**Proteome of human hTERT RPE-1 cells in radiation-induced senescence versus proliferating cells (rows 1–189 of 1329)**

Ionizing radiation causes DNA damage that can drive cells into senescence, a largely irreversible cell-cycle arrest. Senescent cells typically enlarge, expand their lysosomal compartment and secrete inflammatory factors and matrix proteins. Here telomerase-immortalized human retinal pigment epithelial cells (hTERT RPE-1) made senescent by irradiation were compared with proliferating, non-irradiated cells using reciprocal SILAC labelling.

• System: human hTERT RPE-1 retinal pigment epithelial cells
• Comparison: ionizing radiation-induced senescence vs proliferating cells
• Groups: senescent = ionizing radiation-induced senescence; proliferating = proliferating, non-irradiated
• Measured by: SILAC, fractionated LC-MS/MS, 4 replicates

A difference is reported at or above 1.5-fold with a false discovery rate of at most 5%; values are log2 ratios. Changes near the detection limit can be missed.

Of 3039 proteins tested, 560 were higher and 769 lower in “senescent” than in “proliferating”.

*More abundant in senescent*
Caveolae-associated protein 2 (CAVIN2) [O95810]: +3.6, 3/3 agree, q=0.0009; Sterile alpha motif domain-containing protein 7 (SAMD7) [Q7Z3H4]: +3.5, 2/2 agree, q=0.03; Alpha-crystallin B chain (CRYAB) [P02511]: +3.1, 2/2 agree, q=0.0001; Basement membrane-specific heparan sulfate proteoglycan core protein (HSPG2) [P98160]: +3.1, 4/4 agree, q=0.0005; Gremlin-1 (GREM1) [O60565]: +2.9, 4/4 agree, q=5e-05; Fibrillin-1 (FBN1) [P35555]: +2.9, 4/4 agree, q=4e-05; Actin, aortic smooth muscle (ACTA2/ACTG2) [P62736]: +2.8, 4/4 agree, q=6e-05; Tissue alpha-L-fucosidase (FUCA1) [P04066]: +2.7, 2/2 agree, q=0.0003; Voltage-dependent calcium channel subunit alpha-2/delta-1 (CACNA2D1) [P54289]: +2.6, 4/4 agree, q=4e-05; Collagen alpha-1(IV) chain (COL4A1) [P02462]: +2.5, 2/2 agree, q=0.002; Integrin alpha-7 (ITGA7) [Q13683]: +2.5, 4/4 agree, q=4e-05; DnaJ homolog subfamily B member 4 (DNAJB4) [Q9UDY4]: +2.5, 4/4 agree, q=4e-05; Lysosomal alpha-glucosidase (GAA) [P10253]: +2.4, 2/2 agree, q=0.0009; Nidogen-2 (NID2) [Q14112]: +2.4, 3/3 agree, q=0.002; Coxsackievirus and adenovirus receptor (CXADR) [P78310]: +2.3, 2/2 agree, q=0.001; Carboxypeptidase A4 (CPA4) [Q9UI42]: +2.3, 4/4 agree, q=0.0001; Acid ceramidase (ASAH1) [Q13510]: +2.3, 3/3 agree, q=9e-05; Procollagen-lysine,2-oxoglutarate 5-dioxygenase 2 (PLOD2) [O00469]: +2.3, 4/4 agree, q=4e-05; cGMP-specific 3',5'-cyclic phosphodiesterase (PDE5A) [O76074]: +2.3, 4/4 agree, q=4e-05; Microtubule-associated protein 1A (MAP1A) [P78559]: +2.3, 4/4 agree, q=5e-05; Lysyl oxidase homolog 1 (LOXL1) [Q08397]: +2.2, 2/2 agree, q=0.0007.
Keratin, type I cytoskeletal 18 (KRT18) [P05783]: +2.2, 4/4 agree, q=4e-05; Fibronectin (FN1) [P02751]: +2.2, 4/4 agree, q=0.0001; Keratin, type II cytoskeletal 8 (KRT8) [P05787]: +2.2, 4/4 agree, q=5e-05; Ganglioside GM2 activator (GM2A) [P17900]: +2.1, 2/2 agree, q=0.001; TRPM8 channel-associated factor 2 (TCAF2) [A6NFQ2]: +2.1, 3/3 agree, q=0.001; Pre-B-cell leukemia transcription factor-interacting protein 1 (PBXIP1) [Q96AQ6]: +2.1, 4/4 agree, q=6e-05; Phosphoglucomutase-like protein 5 (PGM5) [Q15124]: +2.1, 3/3 agree, q=0.003; N-acetylneuraminate-9-phosphate synthase (NANS) [Q9NR45]: +2.1, 4/4 agree, q=4e-05; Apolipoprotein L2 (APOL2) [Q9BQE5]: +2.0, 3/3 agree, q=0.0001; Coiled-coil domain-containing protein 80 (CCDC80) [Q76M96]: +2.0, 4/4 agree, q=6e-05; Arylsulfatase A (ARSA) [P15289]: +2.0, 2/2 agree, q=0.0005; Phenazine biosynthesis-like domain-containing protein (PBLD) [P30039]: +2.0, 3/3 agree, q=0.0008; Ubiquitin-like protein ISG15 (ISG15) [P05161]: +1.9, 2/2 agree, q=0.001; Nicotinamide N-methyltransferase (NNMT) [P40261]: +1.9, 4/4 agree, q=5e-05; Collagen alpha-2(IV) chain (COL4A2) [P08572]: +1.9, 4/4 agree, q=0.0001; ADAMTS-like protein 1 (ADAMTSL1) [Q8N6G6]: +1.9, 4/4 agree, q=0.0002; Glia-derived nexin (SERPINE2) [P07093]: +1.9, 3/3 agree, q=0.0004; Agrin (AGRN) [O00468]: +1.9, 4/4 agree, q=9e-05; Transgelin (TAGLN) [Q01995]: +1.9, 4/4 agree, q=0.0002; Putative phospholipase B-like 2 (PLBD2) [Q8NHP8]: +1.9, 4/4 agree, q=7e-05; SPARC (SPARC) [P09486]: +1.9, 4/4 agree, q=6e-05.
Plakophilin-2 (PKP2) [Q99959]: +1.9, 4/4 agree, q=7e-05; Gelsolin (GSN) [P06396]: +1.9, 4/4 agree, q=0.0002; Actin-binding LIM protein 1 (ABLIM1) [O14639]: +1.8, 2/2 agree, q=0.0004; Short-chain dehydrogenase/reductase 3 (DHRS3) [O75911]: +1.8, 3/3 agree, q=0.0002; Adenylate kinase 4, mitochondrial (AK4) [P27144]: +1.8, 3/3 agree, q=0.003; ATP-binding cassette sub-family D member 1 (ABCD1) [P33897]: +1.8, 2/2 agree, q=0.0004; Dipeptidyl peptidase 2 (DPP7) [Q9UHL4]: +1.8, 3/3 agree, q=0.0001; Deoxyribonuclease-1-like 1 (DNASE1L1) [P49184]: +1.8, 3/3 agree, q=0.0006; NADPH:adrenodoxin oxidoreductase, mitochondrial (FDXR) [P22570]: +1.8, 4/4 agree, q=0.0001; Retinoic acid-induced protein 3 (GPRC5A) [Q8NFJ5]: +1.8, 4/4 agree, q=0.0001; Insulin-like growth factor-binding protein 7 (IGFBP7) [Q16270]: +1.7, 4/4 agree, q=6e-05; Uncharacterized protein C1orf198 (C1orf198) [Q9H425]: +1.7, 4/4 agree, q=7e-05; GDP-fucose protein O-fucosyltransferase 2 (POFUT2) [Q9Y2G5]: +1.7, 4/4 agree, q=4e-05; Legumain (LGMN) [Q99538]: +1.7, 3/3 agree, q=0.0001; Ribose-phosphate pyrophosphokinase 1 (PRPS1) [P60891]: +1.7, 4/4 agree, q=4e-05; Beta-galactosidase (GLB1) [P16278]: +1.7, 4/4 agree, q=9e-05; Lysosomal alpha-mannosidase (MAN2B1) [O00754]: +1.7, 4/4 agree, q=5e-05; Proline-serine-threonine phosphatase-interacting protein 2 (PSTPIP2) [Q9H939]: +1.7, 3/3 agree, q=0.0001; EGF-containing fibulin-like extracellular matrix protein 1 (EFEMP1) [Q12805]: +1.7, 3/3 agree, q=0.0004; Glutamine-dependent NAD(+) synthetase (NADSYN1) [Q6IA69]: +1.7, 2/2 agree, q=0.0008; Tripeptidyl-peptidase 1 (TPP1) [O14773]: +1.6, 4/4 agree, q=4e-05.
Tubulin beta-2A chain (TUBB2A/TUBB2B) [Q13885]: +1.6, 4/4 agree, q=4e-05; Sialate O-acetylesterase (SIAE) [Q9HAT2]: +1.6, 2/2 agree, q=0.002; Caldesmon (CALD1) [Q05682]: +1.6, 4/4 agree, q=7e-05; Arylsulfatase B (ARSB) [P15848]: +1.6, 4/4 agree, q=5e-05; Protein LBH (LBH) [Q53QV2]: +1.6, 2/2 agree, q=0.0004; Cysteine-rich protein 2 (CRIP2) [P52943]: +1.6, 4/4 agree, q=9e-05; Sortilin (SORT1) [Q99523]: +1.6, 4/4 agree, q=4e-05; Disabled homolog 2 (DAB2) [P98082]: +1.6, 4/4 agree, q=7e-05; Myosin regulatory light polypeptide 9 (MYL9) [P24844]: +1.6, 4/4 agree, q=8e-05; Ribonucleoside-diphosphate reductase subunit M2 B (RRM2B) [Q7LG56]: +1.6, 2/2 agree, q=0.002; Optineurin (OPTN) [Q96CV9]: +1.6, 4/4 agree, q=4e-05; Glutaredoxin-1 (GLRX) [P35754]: +1.6, 4/4 agree, q=6e-05; Serine/threonine-protein kinase 38-like (STK38L) [Q9Y2H1]: +1.6, 2/2 agree, q=0.001; Peroxiredoxin-6 (PRDX6) [P30041]: +1.6, 4/4 agree, q=4e-05; Galectin-3-binding protein (LGALS3BP) [Q08380]: +1.6, 2/2 agree, q=0.0005; Prolyl 4-hydroxylase subunit alpha-1 (P4HA1) [P13674]: +1.5, 4/4 agree, q=4e-05; Fructose-2,6-bisphosphatase TIGAR (TIGAR) [Q9NQ88]: +1.5, 4/4 agree, q=7e-05; Tissue-type plasminogen activator (PLAT) [P00750]: +1.5, 4/4 agree, q=0.0001; Dual specificity calcium/calmodulin-dependent 3',5'-cyclic nucleotide phosphodiesterase 1C (PDE1C) [Q14123]: +1.5, 3/3 agree, q=0.0002; NADH-cytochrome b5 reductase 1 (CYB5R1) [Q9UHQ9]: +1.5, 4/4 agree, q=7e-05; Epididymis-specific alpha-mannosidase (MAN2B2) [Q9Y2E5]: +1.5, 3/3 agree, q=0.002.
Synaptopodin (SYNPO) [Q8N3V7]: +1.5, 4/4 agree, q=4e-05; Retinoid-inducible serine carboxypeptidase (SCPEP1) [Q9HB40]: +1.5, 2/2 agree, q=0.0006; Protein disulfide-isomerase A5 (PDIA5) [Q14554]: +1.5, 3/3 agree, q=0.0001; Growth arrest-specific protein 6 (GAS6) [Q14393]: +1.5, 4/4 agree, q=9e-05; Latent-transforming growth factor beta-binding protein 3 (LTBP3) [Q9NS15]: +1.5, 3/3 agree, q=0.005; V-type proton ATPase 116 kDa subunit a 1 (ATP6V0A1) [Q93050]: +1.5, 4/4 agree, q=7e-05; Programmed cell death protein 4 (PDCD4) [Q53EL6]: +1.5, 3/3 agree, q=0.0002; Antiviral innate immune response receptor RIG-I (RIGI) [O95786]: +1.5, 4/4 agree, q=6e-05; Epidermal growth factor receptor kinase substrate 8-like protein 2 (EPS8L2) [Q9H6S3]: +1.5, 4/4 agree, q=7e-05; Lysosomal Pro-X carboxypeptidase (PRCP) [P42785]: +1.5, 4/4 agree, q=5e-05.

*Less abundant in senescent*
Proliferation marker protein Ki-67 (MKI67) [P46013]: -4.4, 4/4 agree, q=6e-05; Cyclin-dependent kinase 1 (CDK1) [P06493]: -4.3, 3/3 agree, q=0.0001; Histone H1.5 (H1-5) [P16401]: -4.1, 2/2 agree, q=0.0002; Ubiquitin-conjugating enzyme E2 T (UBE2T) [Q9NPD8]: -4.1, 2/2 agree, q=0.0004; Kinetochore protein Nuf2 (NUF2) [Q9BZD4]: -4.0, 2/2 agree, q=0.0002; Histone H1.4 (H1-4/H1-2/H1-3/…) [P10412]: -4.0, 3/3 agree, q=7e-05; DNA replication licensing factor MCM5 (MCM5) [P33992]: -4.0, 4/4 agree, q=4e-05; Lymphokine-activated killer T-cell-originated protein kinase (PBK) [Q96KB5]: -3.9, 2/2 agree, q=0.0003; DNA replication licensing factor MCM4 (MCM4) [P33991]: -3.8, 4/4 agree, q=7e-05; E3 ubiquitin-protein ligase UHRF1 (UHRF1) [Q96T88]: -3.8, 4/4 agree, q=0.0005; Structural maintenance of chromosomes protein 4 (SMC4) [Q9NTJ3]: -3.7, 4/4 agree, q=0.0001; DNA replication licensing factor MCM2 (MCM2) [P49736]: -3.7, 4/4 agree, q=4e-05; Anillin (ANLN) [Q9NQW6]: -3.6, 4/4 agree, q=4e-05; DNA replication licensing factor MCM6 (MCM6) [Q14566]: -3.6, 4/4 agree, q=5e-05; DNA replication licensing factor MCM3 (MCM3) [P25205]: -3.6, 4/4 agree, q=4e-05; Histone H1.10 (H1-10) [Q92522]: -3.5, 2/2 agree, q=0.0003; DNA (cytosine-5)-methyltransferase 1 (DNMT1) [P26358]: -3.5, 4/4 agree, q=0.0004; Deoxyuridine 5'-triphosphate nucleotidohydrolase, mitochondrial (DUT) [P33316]: -3.5, 4/4 agree, q=7e-05; Kinesin-like protein KIF23 (KIF23) [Q02241]: -3.5, 2/2 agree, q=0.0002.
Kinetochore protein Spc24 (SPC24) [K7EJH0]: -3.3, 3/3 agree, q=0.003; Ribonucleoside-diphosphate reductase subunit M2 (RRM2) [P31350]: -3.3, 3/3 agree, q=0.0002; Chromosome-associated kinesin KIF4A (KIF4A) [O95239]: -3.3, 4/4 agree, q=4e-05; Pachytene checkpoint protein 2 homolog (TRIP13) [Q15645]: -3.3, 2/2 agree, q=0.0006; Kinesin-like protein KIF20A (KIF20A) [O95235]: -3.2, 4/4 agree, q=0.0004; Condensin complex subunit 1 (NCAPD2) [Q15021]: -3.2, 4/4 agree, q=0.003; DnaJ homolog subfamily C member 9 (DNAJC9) [Q8WXX5]: -3.1, 3/3 agree, q=9e-05; Centrosomal protein of 55 kDa (CEP55) [Q53EZ4]: -3.1, 2/2 agree, q=0.01; Lamina-associated polypeptide 2, isoform alpha (TMPO) [P42166]: -3.0, 4/4 agree, q=0.0002; Structural maintenance of chromosomes protein 2 (SMC2) [O95347]: -3.0, 4/4 agree, q=0.0008; Flap endonuclease 1 (FEN1) [P39748]: -2.9, 4/4 agree, q=5e-05; Kinesin-like protein KIF11 (KIF11) [P52732]: -2.9, 3/3 agree, q=0.004; ATP-dependent RNA helicase DDX39A (DDX39A) [O00148]: -2.9, 2/2 agree, q=0.003; WD repeat and HMG-box DNA-binding protein 1 (WDHD1) [O75717]: -2.9, 3/3 agree, q=0.0002; DNA replication licensing factor MCM7 (MCM7) [P33993]: -2.9, 4/4 agree, q=0.001; Rac GTPase-activating protein 1 (RACGAP1) [Q9H0H5]: -2.9, 2/2 agree, q=0.004; Nuclear autoantigenic sperm protein (NASP) [P49321]: -2.9, 4/4 agree, q=4e-05; Ribonuclease H2 subunit B (RNASEH2B) [Q5TBB1]: -2.8, 3/3 agree, q=9e-05; Condensin complex subunit 3 (NCAPG) [Q9BPX3]: -2.8, 4/4 agree, q=0.001.
Condensin complex subunit 2 (NCAPH) [Q15003]: -2.8, 3/3 agree, q=7e-05; Disks large-associated protein 5 (DLGAP5) [Q15398]: -2.8, 3/3 agree, q=0.0002; DNA mismatch repair protein Msh6 (MSH6) [P52701]: -2.8, 4/4 agree, q=4e-05; Histone H2A.V (H2AZ2/H2AZ1) [Q71UI9]: -2.7, 4/4 agree, q=9e-05; Telomere-associated protein RIF1 (RIF1) [Q5UIP0]: -2.7, 2/2 agree, q=0.002; Citron Rho-interacting kinase (CIT) [O14578]: -2.7, 3/3 agree, q=8e-05; Replication factor C subunit 3 (RFC3) [P40938]: -2.7, 4/4 agree, q=0.0001; Proliferating cell nuclear antigen (PCNA) [P12004]: -2.7, 4/4 agree, q=0.0002; Kinetochore protein NDC80 homolog (NDC80) [O14777]: -2.7, 3/3 agree, q=0.0002; Importin subunit alpha-1 (KPNA2) [P52292]: -2.7, 4/4 agree, q=7e-05; High mobility group protein B1 (HMGB1/HMGB1P1) [P09429]: -2.7, 4/4 agree, q=5e-05; Replication factor C subunit 2 (RFC2) [P35250]: -2.7, 4/4 agree, q=4e-05; Ribonuclease H2 subunit A (RNASEH2A) [O75792]: -2.7, 2/2 agree, q=0.0007; DNA polymerase alpha subunit B (POLA2) [Q14181]: -2.6, 2/2 agree, q=0.001; DNA topoisomerase 2-alpha (TOP2A) [P11388]: -2.6, 4/4 agree, q=0.0001; Mitotic spindle assembly checkpoint protein MAD2A (MAD2L1) [Q13257]: -2.6, 4/4 agree, q=0.0004; Thymidylate synthase (TYMS) [P04818]: -2.6, 3/3 agree, q=0.002; DNA mismatch repair protein Msh2 (MSH2) [P43246]: -2.5, 4/4 agree, q=0.0001; Structural maintenance of chromosomes protein 1A (SMC1A) [Q14683]: -2.5, 4/4 agree, q=4e-05.
Tyrosine-protein kinase BAZ1B (BAZ1B) [Q9UIG0]: -2.5, 4/4 agree, q=4e-05; Histone acetyltransferase type B catalytic subunit (HAT1) [O14929]: -2.5, 4/4 agree, q=5e-05; Structural maintenance of chromosomes protein 3 (SMC3) [Q9UQE7]: -2.5, 4/4 agree, q=5e-05; Ribonucleoside-diphosphate reductase large subunit (RRM1) [P23921]: -2.5, 4/4 agree, q=5e-05; Histone H2A type 1-J (H2AC14/H2AC12/H2AJ/…) [Q99878]: -2.5, 4/4 agree, q=6e-05; Histone H4 (H4C1) [P62805]: -2.4, 4/4 agree, q=6e-05; CWF19-like protein 1 (CWF19L1) [Q69YN2]: -2.4, 3/3 agree, q=0.0002; Histone H2B type 1-C/E/F/G/I (H2BC4/H2BC12L/H2BC12/…) [P62807]: -2.4, 4/4 agree, q=6e-05; Spindlin-1 (SPIN1) [Q9Y657]: -2.4, 2/2 agree, q=0.0004; Uridine-cytidine kinase 2 (UCK2) [Q9BZX2]: -2.3, 2/2 agree, q=0.001; Nucleolar RNA helicase 2 (DDX21) [Q9NR30]: -2.3, 4/4 agree, q=6e-05; Lamin-B1 (LMNB1) [P20700]: -2.3, 4/4 agree, q=4e-05; Delta(14)-sterol reductase LBR (LBR) [Q14739]: -2.2, 2/2 agree, q=0.0009; Replication factor C subunit 4 (RFC4) [P35249]: -2.2, 3/3 agree, q=0.001; Putative E3 ubiquitin-protein ligase UBR7 (UBR7) [Q8N806]: -2.2, 4/4 agree, q=0.0001; Nuclear mitotic apparatus protein 1 (NUMA1) [Q14980]: -2.2, 4/4 agree, q=7e-05; Pseudouridylate synthase 7 homolog (PUS7) [Q96PZ0]: -2.2, 4/4 agree, q=6e-05; Deoxycytidine kinase (DCK) [P27707]: -2.2, 2/2 agree, q=0.0005; Protein DEK (DEK) [P35659]: -2.2, 4/4 agree, q=6e-05.
Translation machinery-associated protein 16 (TMA16) [Q96EY4]: -2.1, 2/2 agree, q=0.001; Sister chromatid cohesion protein PDS5 homolog B (PDS5B) [Q9NTI5]: -2.1, 3/3 agree, q=0.001; Ubiquitin-conjugating enzyme E2 S (UBE2S) [Q16763]: -2.1, 3/3 agree, q=0.005; Chromobox protein homolog 5 (CBX5) [P45973]: -2.1, 4/4 agree, q=4e-05; Mini-chromosome maintenance complex-binding protein (MCMBP) [Q9BTE3]: -2.1, 3/3 agree, q=0.006; PC4 and SFRS1-interacting protein (PSIP1) [O75475]: -2.1, 4/4 agree, q=0.002; Histone H3-7 (H3-7) [Q5TEC6]: -2.1, 4/4 agree, q=0.0003; Ribosome biogenesis protein NOP53 (NOP53) [Q9NZM5]: -2.0, 2/2 agree, q=0.0008; Double-strand-break repair protein rad21 homolog (RAD21) [O60216]: -2.0, 3/3 agree, q=0.0002; Exosome complex component RRP45 (EXOSC9) [Q06265]: -2.0, 3/3 agree, q=0.0001; Ribosomal RNA small subunit methyltransferase NEP1 (EMG1) [Q92979]: -2.0, 4/4 agree, q=7e-05; Protein Niban 1 (NIBAN1) [Q9BZQ8]: -2.0, 4/4 agree, q=0.0002; High mobility group protein B3 (HMGB3) [O15347]: -2.0, 3/3 agree, q=0.006; Transcription elongation factor A protein 1 (TCEA1) [P23193]: -2.0, 3/3 agree, q=0.0002; FACT complex subunit SPT16 (SUPT16H) [Q9Y5B9]: -2.0, 4/4 agree, q=7e-05; FACT complex subunit SSRP1 (SSRP1) [Q08945]: -2.0, 4/4 agree, q=7e-05; SUN domain-containing protein 2 (SUN2) [Q9UH99]: -1.9, 4/4 agree, q=7e-05; Syndecan-1 (SDC1) [P18827]: -1.9, 2/2 agree, q=0.001; Sister chromatid cohesion protein PDS5 homolog A (PDS5A) [Q29RF7]: -1.9, 2/2 agree, q=0.009.

The decreases are dominated by proliferation machinery: Ki-67, CDK1, the MCM2–6 subunits of the replication licensing helicase, condensin and kinetochore proteins, and linker histone H1 variants, as expected for cells that have stopped dividing. Among the increases are extracellular matrix and basement membrane proteins (fibrillin-1, fibronectin, perlecan, collagen IV, nidogen-2, LOXL1) and lysosomal hydrolases such as acid ceramidase, alpha-glucosidase and alpha-L-fucosidase, consistent with the matrix-rich secretome and lysosomal expansion typical of senescent cells.